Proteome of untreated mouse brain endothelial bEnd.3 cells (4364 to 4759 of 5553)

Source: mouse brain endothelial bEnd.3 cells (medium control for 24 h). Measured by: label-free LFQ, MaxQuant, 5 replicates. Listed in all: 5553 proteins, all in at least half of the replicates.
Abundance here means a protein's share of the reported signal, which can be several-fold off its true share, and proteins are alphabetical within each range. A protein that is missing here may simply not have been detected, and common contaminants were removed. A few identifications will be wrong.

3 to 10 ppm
gene name	protein
Aamdc	Mth938 domain-containing protein
Aar2	Protein AAR2 homolog
Abcb10	ATP-binding cassette sub-family B member 10, mitochondrial
Abcc5	ATP-binding cassette sub-family C member 5
Abl1	Tyrosine-protein kinase ABL1
Acbd6	Acyl-CoA-binding domain-containing protein 6
Acsl3	Fatty acid CoA ligase Acsl3
Adam9	Disintegrin and metalloproteinase domain-containing protein 9
Adamts1	A disintegrin and metalloproteinase with thrombospondin motifs 1
Adgra2	Adhesion G protein-coupled receptor A2
Afap1	Actin filament-associated protein 1
Afg1l	AFG1-like ATPase
Aim2	Interferon-inducible protein AIM2
Akr1e2	1,5-anhydro-D-fructose reductase
Aktip	AKT-interacting protein
Alg1	Chitobiosyldiphosphodolichol beta-mannosyltransferase
Alg10b	Dol-P-Glc:Glc(2)Man(9)GlcNAc(2)-PP-Dol alpha-1,2-glucosyltransferase
Alg3	Dol-P-Man:Man(5)GlcNAc(2)-PP-Dol alpha-1,3-mannosyltransferase
Apobec3	DNA dC->dU-editing enzyme APOBEC-3
Arhgap5	Rho GTPase-activating protein 5
Arl15	ADP-ribosylation factor-like protein 15
Arl6ip6	ADP-ribosylation factor-like protein 6-interacting protein 6
Armcx3	Armadillo repeat-containing X-linked protein 3
Asb6	Ankyrin repeat and SOCS box protein 6
Atf7ip	Activating transcription factor 7-interacting protein 1
Atg2b	Autophagy-related protein 2 homolog B
Atp8a1	Phospholipid-transporting ATPase IA
Avl9	Late secretory pathway protein AVL9 homolog
Bcl10	B-cell lymphoma/leukemia 10
Bcs1l	Mitochondrial chaperone BCS1
Bmpr2	Bone morphogenetic protein receptor type-2
Bptf	Bromodomain PHD finger transcription factor
Brd1	Bromodomain-containing protein 1
Brms1l	Breast cancer metastasis-suppressor 1-like protein
Bsdc1	BSD domain-containing protein 1
Bud13	BUD13 homolog
C1galt1	Glycoprotein-N-acetylgalactosamine 3-beta-galactosyltransferase 1
Caap1	Caspase activity and apoptosis inhibitor 1
Camk1d	Calcium/calmodulin-dependent protein kinase type 1D
Camsap2	Calmodulin-regulated spectrin-associated protein 2
Cant1	Soluble calcium-activated nucleotidase 1
Ccnd3	G1/S-specific cyclin-D3
Ccnh	Cyclin-H
Cd68	Macrosialin
Cdc26	Anaphase-promoting complex subunit CDC26
Cdk18	Cyclin-dependent kinase 18
Cdkn2c	Cyclin-dependent kinase 4 inhibitor C
Cep131	Centrosomal protein of 131 kDa
Ces2e	Pyrethroid hydrolase Ces2e
Cetn2/Cetn4/Cetn1	Centrin-2
Chaf1a	Chromatin assembly factor 1 subunit A
Chkb	Choline/ethanolamine kinase
Chlsn	Cholesin
Chmp6	Charged multivesicular body protein 6
Cip2a	Protein CIP2A
Clic5	Chloride intracellular channel protein 5
Cln3	Battenin
Cln6	Ceroid-lipofuscinosis, neuronal 6
Clp1	Polyribonucleotide 5'-hydroxyl-kinase Clp1
Clptm1l	Lipid scramblase CLPTM1L
Cnnm3	Metal transporter CNNM3
Coil	Coilin
Commd1	COMM domain-containing protein 1
Coq4	Ubiquinone biosynthesis protein COQ4 homolog, mitochondrial
Crat	Carnitine O-acetyltransferase
Crybg3	Beta-gamma crystallin domain containing 3
Ctsl	Procathepsin L
Cuedc2	CUE domain-containing protein 2
Cxxc1	CXXC-type zinc finger protein 1
Cyp4f16	Cytochrome P450 CYP4F16
Cyth2	Cytohesin-2
Daam1	Disheveled-associated activator of morphogenesis 1
Ddrgk1	DDRGK domain-containing protein 1
Ddx20	Probable ATP-dependent RNA helicase DDX20
Derl2/Derl3	Derlin-2
Dgcr8	Microprocessor complex subunit DGCR8
Dhx40	Probable ATP-dependent RNA helicase DHX40
Dhx8	ATP-dependent RNA helicase DHX8
Dipk1a	Divergent protein kinase domain 1A
Dmac2l	ATP synthase subunit s, mitochondrial
Dmap1	DNA methyltransferase 1-associated protein 1
Dpcd	Protein DPCD
Dram2	DNA damage-regulated autophagy modulator protein 2
Dynlt3	Dynein light chain Tctex-type 3
Ecsit	Evolutionarily conserved signaling intermediate in Toll pathway, mitochondrial
Eef1akmt1	EEF1A lysine methyltransferase 1
Eif4ebp2	Eukaryotic translation initiation factor 4E-binding protein 2
Elovl5	Very long chain fatty acid elongase 5
Elp2	Elongator complex protein 2
Elp5	Elongator complex protein 5
Entpd5	Ectonucleoside triphosphate diphosphohydrolase 5
Epb41l1	Band 4.1-like protein 1
Ercc6l	DNA excision repair protein ERCC-6-like
Etv6	Transcription factor ETV6
Exog	Nuclease EXOG, mitochondrial
Ext2	Exostosin-2
Fads1	Acyl-CoA (8-3)-desaturase
Faim	Fas apoptotic inhibitory molecule 1
Fam3a	Protein FAM3A
Fbxo30	F-box only protein 30
Fcf1	rRNA-processing protein FCF1 homolog
Fdx1	Adrenodoxin, mitochondrial
Fdx2	Ferredoxin-2, mitochondrial
Frmd4a	FERM domain-containing protein 4A
Fuca2	Plasma alpha-L-fucosidase
Fut8	Alpha-(1,6)-fucosyltransferase
Fxyd5	FXYD domain-containing ion transport regulator 5
Gad2	Glutamate decarboxylase 2
Gatb	Glutamyl-tRNA(Gln) amidotransferase subunit B, mitochondrial
Gbe1	1,4-alpha-glucan-branching enzyme
Gdpgp1	GDP-D-glucose phosphorylase 1
Gemin2	Gem-associated protein 2
Gfer	FAD-linked sulfhydryl oxidase ALR
Gga2	ADP-ribosylation factor-binding protein GGA2
Ggact	Gamma-glutamylaminecyclotransferase
Ghdc	GH3 domain-containing protein
Gla	Alpha-galactosidase A
Gle1	mRNA export factor GLE1
Gm2a	Ganglioside GM2 activator
Gm382	
Gna13	Guanine nucleotide-binding protein subunit alpha-13
Gpatch11	G patch domain-containing protein 11
Gpn3	GPN-loop GTPase 3
Gramd4	GRAM domain-containing protein 4
Gtf2a2	Transcription initiation factor IIA subunit 2
Gtf3c2	General transcription factor 3C polypeptide 2
Gtf3c5	General transcription factor 3C polypeptide 5
Gtpbp6	Putative GTP-binding protein 6
Gvin1	Interferon-induced very large GTPase 1
Hax1	HCLS1-associated protein X-1
Heatr6	HEAT repeat-containing protein 6
Hgsnat	Heparan-alpha-glucosaminide N-acetyltransferase
Hirip3	HIRA-interacting protein 3
Hmg20a	High mobility group protein 20A
Hmgn3	High mobility group nucleosome-binding domain-containing protein 3
Hoxd8	Homeobox protein Hox-D8
Hspa4l	Heat shock 70 kDa protein 4L
Hyi	Putative hydroxypyruvate isomerase
Ifih1	Interferon-induced helicase C domain-containing protein 1
Ift20	Intraflagellar transport protein 20 homolog
Ift22	Intraflagellar transport protein 22 homolog
Igf2r	Cation-independent mannose-6-phosphate receptor
Imp3	U3 small nucleolar ribonucleoprotein protein IMP3
Inpp5b	Type II inositol 1,4,5-trisphosphate 5-phosphatase
Inpp5k	Inositol polyphosphate 5-phosphatase K
Irf2bp1	Interferon regulatory factor 2-binding protein 1
Itgb1bp1	Integrin beta-1-binding protein 1
Itpkb	Kinase
Jam2	Junctional adhesion molecule B
Kat7	Histone acetyltransferase KAT7
Kdm5a	Lysine-specific demethylase 5A
Kiaa2013	Uncharacterized protein KIAA2013
Kif4	Chromosome-associated kinesin KIF4
Kin	DNA/RNA-binding protein KIN17
Klhdc4	Kelch domain-containing protein 4
Knstrn	Small kinetochore-associated protein
Lemd3	Inner nuclear membrane protein Man1
Lgr4	Leucine-rich repeat-containing G-protein coupled receptor 4
Lias	Lipoyl synthase, mitochondrial
Limd1	LIM domain-containing protein 1
Limk2	LIM domain kinase 2
Lipe	Hormone-sensitive lipase
Llph	Protein LLP homolog
Lpcat4	Lysophospholipid acyltransferase LPCAT4
Lrba	Lipopolysaccharide-responsive and beige-like anchor protein
Lrch2	Leucine-rich repeat and calponin homology domain-containing protein 2
Ly75	Lymphocyte antigen 75
Mafk/Maff/Mafg	Transcription factor MafK
Maged1	Melanoma-associated antigen D1
Man1a2	Mannosyl-oligosaccharide 1,2-alpha-mannosidase IB
Mapk11	Mitogen-activated protein kinase 11
Mea1	Male-enhanced antigen 1
Med12	Mediator of RNA polymerase II transcription subunit 12
Med27	Mediator of RNA polymerase II transcription subunit 27
Mef2a	Myocyte-specific enhancer factor 2A
Meis2	Homeobox protein Meis2
Mgst3	Glutathione S-transferase 3, mitochondrial
Mindy3	Ubiquitin carboxyl-terminal hydrolase MINDY-3
Mlst8	Target of rapamycin complex subunit LST8
Mmab	Corrinoid adenosyltransferase MMAB
Mmtag2	Multiple myeloma tumor-associated protein 2 homolog
Mospd1	Motile sperm domain-containing protein 1
Mpp7	MAGUK p55 subfamily member 7
Mrpl20	Large ribosomal subunit protein bL20m
Mrpl34	Large ribosomal subunit protein bL34m
Mrpl44	Large ribosomal subunit protein mL44
Mta3	Metastasis-associated protein MTA3
Mtg1	Mitochondrial ribosome-associated GTPase 1
Mthfd2	Bifunctional methylenetetrahydrofolate dehydrogenase/cyclohydrolase, mitochondrial
Mtmr3	Phosphatidylinositol-3,5-bisphosphate 3-phosphatase MTMR3
Mtmr9	Myotubularin-related protein 9
Mvd	Diphosphomevalonate decarboxylase
Myo19	Unconventional myosin-XIX
N4bp1	NEDD4-binding protein 1
Nadk2	NAD kinase 2, mitochondrial
Nagpa	N-acetylglucosamine-1-phosphodiester alpha-N-acetylglucosaminidase
Nars2	Asparaginyl-tRNA synthetase
Nat9	Alpha/beta-tubulin-N-acetyltransferase 9
Natd1	Protein NATD1
Ndel1	Nuclear distribution protein nudE-like 1
Ndufaf5	Arginine-hydroxylase NDUFAF5, mitochondrial
Ndufaf7	Protein arginine methyltransferase NDUFAF7, mitochondrial
Ndufv3	NADH:ubiquinone oxidoreductase core subunit V3
Nfatc2ip	NFATC2-interacting protein
Nfkbia	NF-kappa-B inhibitor alpha
Nfxl1	Nuclear transcription factor, X-box binding-like 1
Nfyc	Nuclear transcription factor Y subunit gamma
Ngdn	Neuroguidin
Nhsl1	NHS-like protein 1
Nkiras2	NF-kappa-B inhibitor-interacting Ras-like protein 2
Noc4l	Nucleolar complex protein 4 homolog
Npc1	NPC intracellular cholesterol transporter 1
Nt5dc2	5'-nucleotidase domain containing 2
Nudt3	Diphosphoinositol polyphosphate phosphohydrolase 1
Nudt4/Nudt11/Nudt10	Diphosphoinositol polyphosphate phosphohydrolase 2
Ocrl	Inositol polyphosphate 5-phosphatase OCRL
Ogfod1	Prolyl 3-hydroxylase OGFOD1
Optn	Optineurin
Orc4	Origin recognition complex subunit 4
Ormdl2	ORM1-like protein 2
Osbpl2	Oxysterol-binding protein-related protein 2
Osbpl5	Oxysterol-binding protein-related protein 5
Ovca2	Esterase OVCA2
Pacc1	Proton-activated chloride channel
Pacsin3	Protein kinase C and casein kinase II substrate protein 3
Paip2	Polyadenylate-binding protein-interacting protein 2
Pask	PAS domain-containing serine/threonine-protein kinase
Pbx1	Pre-B-cell leukemia transcription factor 1
Pctp	Phosphatidylcholine transfer protein
Pdcd2l	Programmed cell death protein 2-like
Pdp1	[Pyruvate dehydrogenase [acetyl-transferring]]-phosphatase 1, mitochondrial
Phaf1	Phagosome assembly factor 1
Phkb	Phosphorylase b kinase regulatory subunit beta
Pias1	E3 SUMO-protein ligase PIAS1
Pih1d1	PIH1 domain-containing protein 1
Pip4p1	Type 1 phosphatidylinositol 4,5-bisphosphate 4-phosphatase
Pitpnm2	Membrane-associated phosphatidylinositol transfer protein 2
Pkp4/Ctnnd2	Plakophilin-4
Pla2g15	Lysosomal phospholipase A and acyltransferase
Plgrkt	Plasminogen receptor (KT)
Plpp2	Phospholipid phosphatase 2
Pmf1	Polyamine-modulated factor 1
Pmfbp1	Polyamine-modulated factor 1-binding protein 1
Pmvk	Phosphomevalonate kinase
Pnpo	Pyridoxine-5'-phosphate oxidase
Polb	DNA polymerase beta
Ppif	Peptidyl-prolyl cis-trans isomerase F, mitochondrial
Ppm1b	Protein phosphatase 1B
Ppp2r5b	Serine/threonine-protein phosphatase 2A 56 kDa regulatory subunit beta isoform
Prkag2	5'-AMP-activated protein kinase subunit gamma-2
Prodh	Proline dehydrogenase 1, mitochondrial
Prpf38b	Pre-mRNA-splicing factor 38B
Psmg4	Proteasome assembly chaperone 4
Ptp4a1	Protein tyrosine phosphatase type IVA 1
Ptpre	Receptor-type tyrosine-protein phosphatase epsilon
Pum1	Pumilio homolog 1
Pxk	PX domain-containing protein kinase-like protein
Q3TQI7	Splicing factor C9orf78 homolog
Q5EBG8	Uncharacterized protein C1orf50 homolog
Q8C5K5	Uncharacterized protein CXorf38 homolog
Q8K039	Uncharacterized protein KIAA1143 homolog
Q8VE95	UPF0598 protein C8orf82 homolog
R3hdm1	R3H domain containing 1
Rab2b	Ras-related protein Rab-2B
Rab33b	Ras-related protein Rab-33B
Rabgef1	Rab5 GDP/GTP exchange factor
Rad1	Cell cycle checkpoint protein RAD1
Raf1	RAF proto-oncogene serine/threonine-protein kinase
Rapgef2	Rap guanine nucleotide exchange factor 2
Rasa3	Ras GTPase-activating protein 3
Rasgrp3	RAS, guanyl releasing protein 3
Rchy1	RING finger and CHY zinc finger domain-containing protein 1
Rcl1	RNA 3'-terminal phosphate cyclase-like protein
Retreg2	Reticulophagy regulator 2
Rex1bd	Required for excision 1-B domain-containing protein
Rfx1	MHC class II regulatory factor RFX1
Rgl3	Ral guanine nucleotide dissociation stimulator-like 3
Ripk2	Receptor-interacting serine/threonine-protein kinase 2
Rnf25	E3 ubiquitin-protein ligase RNF25
Rngtt	mRNA-capping enzyme
Rpp14	Ribonuclease P protein subunit p14
Rpp38	Ribonuclease P protein subunit p38
Rrp15	RRP15-like protein
Rrp1b	Ribosomal RNA processing protein 1 homolog B
Rtp4	Receptor-transporting protein 4
Rufy2	RUN and FYVE domain-containing protein 2
Rufy3	Protein RUFY3
Rwdd4	RWD domain-containing protein 4
S1pr1	Sphingosine 1-phosphate receptor 1
Sap130	Histone deacetylase complex subunit SAP130
Sap30bp	SAP30-binding protein
Saraf	Store-operated calcium entry-associated regulatory factor
Sbno1	Protein strawberry notch homolog 1
Scaf1	Splicing factor, arginine/serine-rich 19
Scarb1	Scavenger receptor class B member 1
Scarf1	Scavenger receptor class F member 1
Scd2/Scd3/Scd1	Stearoyl-CoA desaturase 2
Selenom	Selenoprotein M
Selenoo	Protein adenylyltransferase SelO, mitochondrial
Sema4c	Semaphorin-4C
Sigmar1	Sigma non-opioid intracellular receptor 1
Sike1	Suppressor of IKBKE 1
Sirt5	NAD-dependent protein deacylase sirtuin-5, mitochondrial
Slc15a4	Solute carrier family 15 member 4
Slc30a9	Proton-coupled zinc antiporter SLC30A9, mitochondrial
Slc35b2	Adenosine 3'-phospho 5'-phosphosulfate transporter 1
Slc43a3	Equilibrative nucleobase transporter 1
Slc5a3	Sodium/myo-inositol cotransporter
Smad3	Mothers against decapentaplegic homolog 3
Smarca2	SWI/SNF-related matrix-associated actin-dependent regulator of chromatin subfamily A member 2
Smarcad1	SWI/SNF-related matrix-associated actin-dependent regulator of chromatin subfamily A containing DEAD/H box 1
Smg6	Telomerase-binding protein EST1A
Smim26	Gene model 561, (NCBI)
Smim8	Small integral membrane protein 8
Snrnp27	U4/U6.U5 small nuclear ribonucleoprotein 27 kDa protein
Snx8	Sorting nexin-8
Sra1	Steroid receptor RNA activator 1
Ssna1	Microtubule nucleation factor SSNA1
Stag1	Cohesin subunit SA-1
Stk11ip	Serine/threonine-protein kinase 11-interacting protein
Stx2	Syntaxin-2
Stxbp5	Syntaxin-binding protein 5
Sugp1	SURP and G-patch domain-containing protein 1
Suox	Sulfite oxidase, mitochondrial
Syvn1	E3 ubiquitin-protein ligase synoviolin
Tacc1	Transforming acidic coiled-coil-containing protein 1
Tacc3	Transforming acidic coiled-coil-containing protein 3
Taf6	Transcription initiation factor TFIID subunit 6
Taf9/Taf9b	Transcription initiation factor TFIID subunit 9
Taok3	Serine/threonine-protein kinase TAO3
Tars3	Threonine--tRNA ligase 2, cytoplasmic
Tbc1d10a	TBC1 domain family member 10A
Tbc1d24	TBC1 domain family member 24
Tbc1d5	TBC1 domain family member 5
Tbck	TBC domain-containing protein kinase-like protein
Tbl1xr1	F-box-like/WD repeat-containing protein TBL1XR1
Tbpl1	TATA box-binding protein-like 1
Tcf25	Ribosome quality control complex subunit TCF25
Tdg	G/T mismatch-specific thymine DNA glycosylase
Thnsl2	Threonine synthase-like 2
Timeless	Protein timeless homolog
Timm17b	Mitochondrial import inner membrane translocase subunit Tim17-B
Tjap1	Tight junction-associated protein 1
Tmem161a	Transmembrane protein 161A
Tmem19	Transmembrane protein 19
Tmem223	Transmembrane protein 223
Tmem63b	Mechanosensitive cation channel TMEM63B
Tnfaip2	Tumor necrosis factor alpha-induced protein 2
Tnfaip8	Tumor necrosis factor alpha-induced protein 8
Tor3a	Torsin-3A
Tp53rkb	EKC/KEOPS complex subunit Tp53rkb
Tpmt	Thiopurine S-methyltransferase
Tprn	Taperin
Trim33	E3 ubiquitin-protein ligase TRIM33
Trmt61a	tRNA (adenine(58)-N(1))-methyltransferase catalytic subunit TRMT61A
Trmu	Mitochondrial tRNA-specific 2-thiouridylase 1
Tsc22d1	TSC22 domain family protein 1
Tsen15	tRNA-splicing endonuclease subunit Sen15
Ttc27	Tetratricopeptide repeat protein 27
Ttf2	Transcription termination factor 2
Ttpal	Alpha-tocopherol transfer protein-like
Txnip	Thioredoxin-interacting protein
Tyk2	Non-receptor tyrosine-protein kinase TYK2
Ube2c	Ubiquitin-conjugating enzyme E2 C
Ube2j1	Ubiquitin-conjugating enzyme E2 J1
Ubp1	Upstream-binding protein 1
Ubr3	E3 ubiquitin-protein ligase UBR3
Uhrf2	E3 ubiquitin-protein ligase UHRF2
Uqcc3	Ubiquinol-cytochrome-c reductase complex assembly factor 3
Urb2	URB2 ribosome biogenesis 2 homolog (S. cerevisiae)
Use1	Vesicle transport protein USE1
Usf1	Upstream stimulatory factor 1
Usp3	Ubiquitin carboxyl-terminal hydrolase 3
Usp30	Ubiquitin carboxyl-terminal hydrolase 30
Usp48	Ubiquitin carboxyl-terminal hydrolase 48
Usp9y	Ubiquitin carboxyl-terminal hydrolase 9Y
Uvrag	UV radiation resistance-associated protein
Uxs1	UDP-glucuronic acid decarboxylase 1
Vezf1	Vascular endothelial zinc finger 1
Vps37a	Vacuolar protein sorting-associated protein 37A
Wac	WW domain-containing adapter protein with coiled-coil
Wbp4	WW domain-binding protein 4
Wdhd1	WD repeat and HMG-box DNA-binding protein 1
Wdr44	WD repeat-containing protein 44
Wdr47	WD repeat-containing protein 47
Wdr81	WD repeat-containing protein 81
Wipf1	WAS/WASL-interacting protein family member 1
Wipi1	WD repeat domain phosphoinositide-interacting protein 1
Yipf3	Protein YIPF3
Zc3h7a	Zinc finger CCCH type containing 7 A
Zeb1	Zinc finger E-box-binding homeobox 1
Zfp36l2	mRNA decay activator protein ZFP36L2
Zfyve1	Zinc finger FYVE domain-containing protein 1
Zhx3	Zinc fingers and homeoboxes protein 3
Zmat2	Zinc finger matrin-type protein 2
Znf280c	Zinc finger protein 280C